== Proteome of the KURAMOCHI versus OVSAHO human high-grade serous ovarian cancer cell lines (1 to 296 of 2077) ==

KURAMOCHI and OVSAHO are both human cell lines used as models of high-grade serous ovarian cancer, and both were grown in the same RPMI medium with fetal bovine serum. KURAMOCHI carries TP53 and BRCA2 mutations and amplified MYC and KRAS. Whole-cell lysates were compared by label-free data-independent acquisition mass spectrometry, with KURAMOCHI as the test line.

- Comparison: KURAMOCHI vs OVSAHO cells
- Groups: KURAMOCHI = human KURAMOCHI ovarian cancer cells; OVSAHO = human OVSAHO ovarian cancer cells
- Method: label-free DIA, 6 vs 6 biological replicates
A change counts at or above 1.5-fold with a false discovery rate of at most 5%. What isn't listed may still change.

Of 5045 proteins tested, 1095 were higher and 982 lower in “KURAMOCHI” than in “OVSAHO”.

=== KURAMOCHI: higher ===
- FKBP10, Peptidyl-prolyl cis-trans isomerase FKBP10  38×, 6/6 agree
- KRAS, GTPase KRas  26×, 6/6 agree
- AKAP12, A-kinase anchor protein 12  22×, 6/6 agree
- FN1, Fibronectin  20×, 6/6 agree
- ISG15, Ubiquitin-like protein ISG15  18×, 6/6 agree
- CRABP2, Cellular retinoic acid-binding protein 2  16×, 6/6 agree
- CALD1, Caldesmon  16×, 6/6 agree
- TPM1, Tropomyosin alpha-1 chain  15×, 6/6 agree
- TAGLN, Transgelin  15×, 6/6 agree
- MX1, Interferon-induced GTP-binding protein Mx1  14×, 6/6 agree
- PLOD2, Procollagen-lysine,2-oxoglutarate 5-dioxygenase 2  14×, 6/6 agree
- PDLIM1, PDZ and LIM domain protein 1  14×, 6/6 agree
- TMEM65, Transmembrane protein 65  13×, 6/6 agree
- MYL9, Myosin regulatory light polypeptide 9  13×, 6/6 agree
- DHCR24, Delta(24)-sterol reductase  12×, 6/6 agree
- NFIB, Nuclear factor 1 B-type  12×, 6/6 agree
- MARCKS, Myristoylated alanine-rich C-kinase substrate  12×, 6/6 agree
- ACTA2/ACTG2, Actin, aortic smooth muscle  11×, 6/6 agree
- SULT1A3/SULT1A4, Sulfotransferase 1A3  11×, 6/6 agree
- TP53, Cellular tumor antigen p53  10×, 6/6 agree
- TSC22D1, TSC22 domain family protein 1  9.8×, 6/6 agree
- CA2, Carbonic anhydrase 2  9.6×, 6/6 agree
- LMOD1, Leiomodin-1  9.6×, 6/6 agree
- TOM1L2, TOM1-like protein 2  9.1×, 6/6 agree
- GBP1, Guanylate-binding protein 1  8.9×, 6/6 agree
- UCHL1, Ubiquitin carboxyl-terminal hydrolase isozyme L1  8.6×, 6/6 agree
- CD109, CD109 antigen  8.5×, 6/6 agree
- OXCT1, Succinyl-CoA:3-ketoacid coenzyme A transferase 1, mitochondrial  8.5×, 6/6 agree
- FKBP14, Peptidyl-prolyl cis-trans isomerase FKBP14  8.4×, 6/6 agree
- KRT19, Keratin, type I cytoskeletal 19  8.1×, 6/6 agree
- CKB, Creatine kinase B-type  7.9×, 6/6 agree
- FLNC, Filamin-C  7.9×, 6/6 agree
- GSN, Gelsolin  7.9×, 6/6 agree
- ITGA3, Integrin alpha-3  7.9×, 6/6 agree
- ZC3HAV1L, Zinc finger CCCH-type antiviral protein 1-like  7.7×, 6/6 agree
- BLVRB, Flavin reductase (NADPH)  7.6×, 6/6 agree
- S100A10, Protein S100-A10  7.5×, 6/6 agree
- ARMT1, Damage-control phosphatase ARMT1  7.5×, 6/6 agree
- PARP12, Protein mono-ADP-ribosyltransferase PARP12  7.2×, 6/6 agree
- DACH1, Dachshund homolog 1  7.2×, 6/6 agree
- TPM2, Tropomyosin beta chain  7.1×, 6/6 agree
- CARMIL1, F-actin-uncapping protein LRRC16A  7×, 6/6 agree
- BCAM, Basal cell adhesion molecule  6.9×, 6/6 agree
- ACAD8, Isobutyryl-CoA dehydrogenase, mitochondrial  6.7×, 6/6 agree
- SAMD9, Sterile alpha motif domain-containing protein 9  6.7×, 6/6 agree
- ARSB, Arylsulfatase B  6.6×, 6/6 agree
- PON2, Serum paraoxonase/arylesterase 2  6.6×, 6/6 agree
- CP, Ceruloplasmin  6.5×, 6/6 agree
- BASP1, Brain acid soluble protein 1  6.5×, 6/6 agree
- SPART, Spartin  6.5×, 6/6 agree
- MYLK, Myosin light chain kinase, smooth muscle  6.5×, 6/6 agree
- ANXA2, Annexin A2  6.5×, 6/6 agree
- NRAS/KRAS, GTPase NRas  6.5×, 6/6 agree
- CNN3, Calponin-3  6.3×, 6/6 agree
- MAP1B, Microtubule-associated protein 1B  6.3×, 6/6 agree
- CAVIN2, Caveolae-associated protein 2  6.3×, 6/6 agree
- SPATS2L, SPATS2-like protein  6.3×, 6/6 agree
- CRABP1, Cellular retinoic acid-binding protein 1  6.2×, 6/6 agree
- VAMP3, Vesicle-associated membrane protein 3  6.2×, 6/6 agree
- FKBP5, Peptidyl-prolyl cis-trans isomerase FKBP5  6.1×, 6/6 agree
- TNC, Tenascin  6.1×, 6/6 agree
- SDCBP, Syntenin-1  6×, 6/6 agree
- GLIPR2, Golgi-associated plant pathogenesis-related protein 1  6×, 6/6 agree
- CAV1, Caveolin-1  5.9×, 6/6 agree
- ZFAND1, AN1-type zinc finger protein 1  5.9×, 6/6 agree
- CAPN2, Calpain-2 catalytic subunit  5.7×, 6/6 agree
- TP53I11, Tumor protein p53-inducible protein 11  5.6×, 6/6 agree
- ARAP1, Arf-GAP with Rho-GAP domain, ANK repeat and PH domain-containing protein 1  5.5×, 6/6 agree
- SORBS1, Sorbin and SH3 domain-containing protein 1  5.4×, 6/6 agree
- ARL6IP5, PRA1 family protein 3  5.4×, 6/6 agree
- NECTIN2, Nectin-2  5.4×, 6/6 agree
- VASN, Vasorin  5.3×, 6/6 agree
- PDLIM5, PDZ and LIM domain protein 5  5.3×, 6/6 agree
- KRT8, Keratin, type II cytoskeletal 8  5.2×, 6/6 agree
- MYH10, Myosin-10  5.2×, 6/6 agree

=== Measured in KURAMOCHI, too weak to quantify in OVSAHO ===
- H1-5, Histone H1.5  6/6 replicates
- IGFBP7, Insulin-like growth factor-binding protein 7  6/6 replicates
- DPYSL3, Dihydropyrimidinase-related protein 3  6/6 replicates
- COL3A1, Collagen alpha-1(III) chain  6/6 replicates
- ISYNA1, Inositol-3-phosphate synthase 1  6/6 replicates
- AK1, Adenylate kinase isoenzyme 1  6/6 replicates
- PDLIM4, PDZ and LIM domain protein 4  6/6 replicates
- KLRG2, Killer cell lectin-like receptor subfamily G member 2  6/6 replicates
- CCN2, CCN family member 2  6/6 replicates
- NEXN, Nexilin  6/6 replicates
- NOL3, Nucleolar protein 3  6/6 replicates
- NT5E, 5'-nucleotidase  6/6 replicates
- PHLDB2, Pleckstrin homology-like domain family B member 2  6/6 replicates
- NPR3, Atrial natriuretic peptide receptor 3  6/6 replicates
- ITPR1, Inositol 1,4,5-trisphosphate-gated calcium channel ITPR1  6/6 replicates
- PROCR, Endothelial protein C receptor  6/6 replicates
- SPARC, SPARC  6/6 replicates
- PVR, Poliovirus receptor  6/6 replicates
- EHD2, EH domain-containing protein 2  6/6 replicates
- NLRP2, NACHT, LRR and PYD domains-containing protein 2  6/6 replicates
- CDC42EP1, Cdc42 effector protein 1  6/6 replicates
- LIMS3/LIMS4, LIM and senescent cell antigen-like-containing domain protein 3  6/6 replicates
- IFI44L, Interferon-induced protein 44-like  6/6 replicates
- LRSAM1, E3 ubiquitin-protein ligase LRSAM1  6/6 replicates
- NRM, Nurim  6/6 replicates
- THY1, Thy-1 membrane glycoprotein  6/6 replicates
- MMP14, Matrix metalloproteinase-14  6/6 replicates
- ABR, Active breakpoint cluster region-related protein  6/6 replicates
- ZFAND6, AN1-type zinc finger protein 6  5/6 replicates
- P3H4, Endoplasmic reticulum protein SC65  6/6 replicates
- SORBS2, Sorbin and SH3 domain-containing protein 2  6/6 replicates
- GRB10, Growth factor receptor-bound protein 10  6/6 replicates
- SULF1, Extracellular sulfatase Sulf-1  6/6 replicates
- TGFB1I1, Transforming growth factor beta-1-induced transcript 1 protein  6/6 replicates
- USP25, Ubiquitin carboxyl-terminal hydrolase 25  6/6 replicates
- NME3, Nucleoside diphosphate kinase 3  6/6 replicates
- NCALD, Neurocalcin-delta  6/6 replicates
- SARDH, Sarcosine dehydrogenase, mitochondrial  6/6 replicates
- SRC, Proto-oncogene tyrosine-protein kinase Src  6/6 replicates
- PALMD, Palmdelphin  6/6 replicates
- PGM5, Phosphoglucomutase-like protein 5  6/6 replicates
- STING1, Stimulator of interferon genes protein  6/6 replicates
- OSBPL10, Oxysterol-binding protein-related protein 10  6/6 replicates
- SRR, Serine racemase  6/6 replicates
- RAB19, Ras-related protein Rab-19  6/6 replicates
- FKBP11, Peptidyl-prolyl cis-trans isomerase FKBP11  6/6 replicates
- ALAD, Delta-aminolevulinic acid dehydratase  6/6 replicates
- TENM4, Teneurin-4  6/6 replicates
- MSMO1, Methylsterol monooxygenase 1  6/6 replicates
- UQCRH, Cytochrome b-c1 complex subunit 6, mitochondrial  6/6 replicates
- FBLN1, Fibulin-1  5/6 replicates
- CCDC127, Coiled-coil domain-containing protein 127  5/6 replicates
- RHPN1, Rhophilin-1  5/6 replicates
- SPRYD7, SPRY domain-containing protein 7  6/6 replicates
- MAP2K4, Dual specificity mitogen-activated protein kinase kinase 4  6/6 replicates
- SOSTDC1, Sclerostin domain-containing protein 1  6/6 replicates
- SEMA3C, Semaphorin-3C  6/6 replicates
- RTN2, Reticulon-2  6/6 replicates
- FKBP7, Peptidyl-prolyl cis-trans isomerase FKBP7  6/6 replicates
- GFER, FAD-linked sulfhydryl oxidase ALR  5/6 replicates
- PPP1R13L, RelA-associated inhibitor  6/6 replicates
- SELENOM, Selenoprotein M  6/6 replicates
- JPH2, Junctophilin-2  6/6 replicates
- PLEKHO2, Pleckstrin homology domain-containing family O member 2  6/6 replicates
- SYNC, Syncoilin  6/6 replicates
- NEO1, Neogenin  6/6 replicates
- DAB2, Disabled homolog 2  6/6 replicates
- SCPEP1, Retinoid-inducible serine carboxypeptidase  6/6 replicates
- LAD1, Ladinin-1  6/6 replicates
- IRF9, Interferon regulatory factor 9  6/6 replicates
- MYORG, Myogenesis-regulating glycosidase  6/6 replicates

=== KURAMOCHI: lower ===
- ASNS, Asparagine synthetase [glutamine-hydrolyzing]  20×, 6/6 agree
- RGS10, Regulator of G-protein signaling 10  14×, 5/5 agree
- GTPBP3, 5-taurinomethyluridine-[tRNA] synthase subunit GTPB3, mitochondrial  13×, 2/2 agree
- CISD1, CDGSH iron-sulfur domain-containing protein 1  11×, 4/4 agree
- MEST, Mesoderm-specific transcript homolog protein  8.6×, 6/6 agree
- PRPSAP1, Phosphoribosyl pyrophosphate synthase-associated protein 1  8.5×, 6/6 agree
- NR2C2AP, Nuclear receptor 2C2-associated protein  8.2×, 6/6 agree
- LAMA3, Laminin subunit alpha-3  8.2×, 3/3 agree
- TGM2, Protein-glutamine gamma-glutamyltransferase 2  8.1×, 6/6 agree
- CBS, Cystathionine beta-synthase  7.8×, 6/6 agree
- ASF1B, Histone chaperone ASF1B  7.3×, 4/4 agree
- THEMIS2, Protein THEMIS2  7.2×, 2/2 agree
- TMEM205, Transmembrane protein 205  7.2×, 6/6 agree
- EPS8, Epidermal growth factor receptor kinase substrate 8  6.9×, 2/2 agree
- CDC20, Cell division cycle protein 20 homolog  6.8×, 5/5 agree
- PRDX2, Peroxiredoxin-2  6.7×, 6/6 agree
- DHPS, Deoxyhypusine synthase  6.6×, 6/6 agree
- ACADSB, Short/branched chain specific acyl-CoA dehydrogenase, mitochondrial  6.3×, 6/6 agree
- CLIC5, Chloride intracellular channel protein 5  6.2×, 5/5 agree
- PTTG1/PTTG2, Securin  6×, 6/6 agree
- ESF1, ESF1 homolog  5.9×, 2/2 agree
- L1CAM, Neural cell adhesion molecule L1  5.8×, 6/6 agree
- HSPA6, Heat shock 70 kDa protein 6  5.7×, 6/6 agree
- HSPA1A/HSPA1B, Heat shock 70 kDa protein 1A  5.6×, 6/6 agree
- GSTO1, Glutathione S-transferase omega-1  5.6×, 6/6 agree
- ALG3, Dol-P-Man:Man(5)GlcNAc(2)-PP-Dol alpha-1,3-mannosyltransferase  5.6×, 6/6 agree
- PPIF, Peptidyl-prolyl cis-trans isomerase F, mitochondrial  5.5×, 6/6 agree
- ILVBL, 2-hydroxyacyl-CoA lyase 2  5.3×, 6/6 agree
- CC2D1A, Coiled-coil and C2 domain-containing protein 1A  5.2×, 6/6 agree
- PRIM1, DNA primase small subunit  5.2×, 2/2 agree
- HSPA1L, Heat shock 70 kDa protein 1-like  5.1×, 6/6 agree
- ROMO1, Reactive oxygen species modulator 1  5.1×, 6/6 agree
- TAP2, Antigen peptide transporter 2  5.1×, 2/2 agree
- ISOC1, Isochorismatase domain-containing protein 1  5×, 3/3 agree
- KCTD12, BTB/POZ domain-containing protein KCTD12  5×, 6/6 agree
- SAMD1, Sterile alpha motif domain-containing protein 1  5×, 3/3 agree
- PRRC1, Protein PRRC1  4.9×, 6/6 agree
- LNPEP, Leucyl-cystinyl aminopeptidase  4.9×, 6/6 agree
- JMJD6, Bifunctional arginine demethylase and lysyl-hydroxylase JMJD6  4.9×, 6/6 agree
- SACS, Sacsin  4.9×, 6/6 agree
- CNPY2, Protein canopy homolog 2  4.9×, 6/6 agree
- NDUFA13, NADH dehydrogenase [ubiquinone] 1 alpha subcomplex subunit 13  4.9×, 6/6 agree
- PEX16, Peroxisomal membrane protein PEX16  4.9×, 6/6 agree
- PRKCSH, Glucosidase 2 subunit beta  4.8×, 6/6 agree
- DDX50, ATP-dependent RNA helicase DDX50  4.8×, 6/6 agree
- CKMT1A, Creatine kinase U-type, mitochondrial  4.8×, 5/5 agree
- CDC123, Translation initiation factor eIF2 assembly protein  4.8×, 4/4 agree
- PRKACB, cAMP-dependent protein kinase catalytic subunit beta  4.8×, 6/6 agree
- CDK4, Cyclin-dependent kinase 4  4.8×, 6/6 agree
- ARMC6, Armadillo repeat-containing protein 6  4.7×, 6/6 agree
- PARG, Poly(ADP-ribose) glycohydrolase  4.7×, 2/2 agree
- MACROH2A2, Core histone macro-H2A.2  4.7×, 3/3 agree
- H1-10, Histone H1.10  4.7×, 6/6 agree
- HOMER3, Homer protein homolog 3  4.7×, 4/4 agree
- NPM3, Nucleoplasmin-3  4.7×, 6/6 agree
- ABCC4, ATP-binding cassette sub-family C member 4  4.6×, 6/6 agree
- DDX49, Probable ATP-dependent RNA helicase DDX49  4.6×, 5/5 agree
- OCLN, Occludin  4.5×, 3/3 agree
- NUCB2, Nucleobindin-2  4.5×, 6/6 agree
- PKN1, Serine/threonine-protein kinase N1  4.4×, 6/6 agree
- CPPED1, Serine/threonine-protein phosphatase CPPED1  4.3×, 4/4 agree
- ABCD1, ATP-binding cassette sub-family D member 1  4.3×, 6/6 agree
- MMUT, Methylmalonyl-CoA mutase, mitochondrial  4.3×, 6/6 agree
- PRKACA/PRKACB, cAMP-dependent protein kinase catalytic subunit alpha  4.3×, 6/6 agree
- MCU, Calcium uniporter protein, mitochondrial  4.3×, 6/6 agree
- DNAJB1, DnaJ homolog subfamily B member 1  4.2×, 6/6 agree
- DDX21, Nucleolar RNA helicase 2  4.2×, 6/6 agree
- PPIP5K2, Inositol hexakisphosphate and diphosphoinositol-pentakisphosphate kinase 2  4.2×, 5/5 agree
- FN3K, Fructosamine-3-kinase  4.2×, 3/3 agree
- GATAD2A, Transcriptional repressor p66-alpha  4.1×, 4/4 agree
- ABHD11, sn-1-specific diacylglycerol lipase ABHD11  4.1×, 6/6 agree
- CALR, Calreticulin  4.1×, 6/6 agree
- MSH3, DNA mismatch repair protein Msh3  4.1×, 3/3 agree
- EIF6, Eukaryotic translation initiation factor 6  4×, 6/6 agree
- CYP51A1, Lanosterol 14-alpha demethylase  4×, 6/6 agree

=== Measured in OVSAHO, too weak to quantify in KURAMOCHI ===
- H1-3, Histone H1.3  6/6 replicates
- KRT7, Keratin, type II cytoskeletal 7  6/6 replicates
- PRKAR2A, cAMP-dependent protein kinase type II-alpha regulatory subunit  6/6 replicates
- AQP5, Aquaporin-5  6/6 replicates
- FOLR1, Folate receptor alpha  6/6 replicates
- OPLAH, 5-oxoprolinase  6/6 replicates
- IL18, Interleukin-18  6/6 replicates
- RBP2, Retinol-binding protein 2  6/6 replicates
- CEND1, Cell cycle exit and neuronal differentiation protein 1  6/6 replicates
- MAGEA1, Melanoma-associated antigen 1  6/6 replicates
- CFB, Complement factor B  6/6 replicates
- SORCS2, VPS10 domain-containing receptor SorCS2  6/6 replicates
- IRS2, Insulin receptor substrate 2  6/6 replicates
- MAGEA4, Melanoma-associated antigen 4  6/6 replicates
- CRIP1, Cysteine-rich protein 1  6/6 replicates
- CDH1, Cadherin-1  6/6 replicates
- RBKS, Ribokinase  5/6 replicates
- ACAA1, 3-ketoacyl-CoA thiolase, peroxisomal  6/6 replicates
- PAGE5, P antigen family member 5  6/6 replicates
- HPCAL1, Hippocalcin-like protein 1  5/6 replicates
- PSMB9, Proteasome subunit beta type-9  6/6 replicates
- CDKN2C, Cyclin-dependent kinase 4 inhibitor C  6/6 replicates
- AK6, Adenylate kinase isoenzyme 6  6/6 replicates
- RASAL1, RasGAP-activating-like protein 1  6/6 replicates
- SMAD4, Mothers against decapentaplegic homolog 4  6/6 replicates
- ERAP2, Endoplasmic reticulum aminopeptidase 2  6/6 replicates
- LPGAT1, Acyl-CoA:lysophosphatidylglycerol acyltransferase 1  5/6 replicates
- FAM98C, Protein FAM98C  5/6 replicates
- MEA1, Male-enhanced antigen 1  5/6 replicates
- CRYL1, Lambda-crystallin homolog  6/6 replicates
- GMIP, GEM-interacting protein  6/6 replicates
- CPVL, Probable serine carboxypeptidase CPVL  6/6 replicates
- HID1, Protein HID1  6/6 replicates
- CT45A8/CT45A9/CT45A2, Cancer/testis antigen family 45 member A8  6/6 replicates
- TDRKH, Tudor and KH domain-containing protein  6/6 replicates
- ANKRD52, Serine/threonine-protein phosphatase 6 regulatory ankyrin repeat subunit C  6/6 replicates
- TTC39C, Tetratricopeptide repeat protein 39C  6/6 replicates
- CEBPB, CCAAT/enhancer-binding protein beta  6/6 replicates
- ACAD11, Acyl-CoA dehydrogenase family member 11  5/6 replicates
- CASP4, Caspase-4  6/6 replicates
- PSMB10, Proteasome subunit beta type-10  6/6 replicates
- NUDT12, NAD-capped RNA hydrolase NUDT12  5/6 replicates
- CRTC1, CREB-regulated transcription coactivator 1  6/6 replicates
- CYP4F11, Cytochrome P450 4F11  6/6 replicates
- RETSAT, All-trans-retinol 13,14-reductase  5/6 replicates
- ZNF24, Zinc finger protein 24  5/6 replicates
- XRCC4, DNA repair protein XRCC4  6/6 replicates
- INA, Alpha-internexin  6/6 replicates
- LONP2, Lon protease homolog 2, peroxisomal  6/6 replicates
- RASSF2, Ras association domain-containing protein 2  5/6 replicates
- RIOK3, Serine/threonine-protein kinase RIO3  5/6 replicates
- TSEN15, tRNA-splicing endonuclease subunit Sen15  5/6 replicates
- DHRS11, Dehydrogenase/reductase SDR family member 11  6/6 replicates
- TFCP2, Alpha-globin transcription factor CP2  5/6 replicates
- MYO5A, Unconventional myosin-Va  6/6 replicates
- GLUD2, Glutamate dehydrogenase 2, mitochondrial  6/6 replicates
- LGALS9, Galectin-9  6/6 replicates
- MBD1, Methyl-CpG-binding domain protein 1  6/6 replicates
- TJP3, Tight junction protein ZO-3  6/6 replicates
- CCNB1, G2/mitotic-specific cyclin-B1  6/6 replicates
- APOBEC3B, DNA dC->dU-editing enzyme APOBEC-3B  6/6 replicates
- PTPMT1, Phosphatidylglycerophosphatase and protein-tyrosine phosphatase 1  5/6 replicates
- GPC6, Glypican-6  5/6 replicates
- KLHDC4, Kelch domain-containing protein 4  6/6 replicates
- CDR2L, Cerebellar degeneration-related protein 2-like  6/6 replicates
- CLIC3, Chloride intracellular channel protein 3  5/6 replicates
- ANKRD2, Ankyrin repeat domain-containing protein 2  6/6 replicates
- MBOAT2, Membrane-bound glycerophospholipid O-acyltransferase 2  5/6 replicates
- ATF6, Cyclic AMP-dependent transcription factor ATF-6 alpha  5/6 replicates
- HDAC8, Histone deacetylase 8  6/6 replicates
- PLCB4, 1-phosphatidylinositol 4,5-bisphosphate phosphodiesterase beta-4  6/6 replicates
- SUZ12, Polycomb protein SUZ12  5/6 replicates
- ID4, DNA-binding protein inhibitor ID-4  5/6 replicates
- SH3BP5L, SH3 domain-binding protein 5-like  6/6 replicates
- TRAPPC11, Trafficking protein particle complex subunit 11  5/6 replicates

KURAMOCHI has much more of a set of smooth-muscle and contractile proteins (transgelin, caldesmon, MYL9, ACTA2/ACTG2, tropomyosin 1, leiomodin-1) and of matrix-related proteins such as fibronectin and collagen III. Interferon-stimulated proteins (ISG15, MX1, GBP1) are also higher. The high KRAS fits the known KRAS amplification in KURAMOCHI, while folate receptor alpha, keratin 7 and aquaporin-5 were detected only in OVSAHO.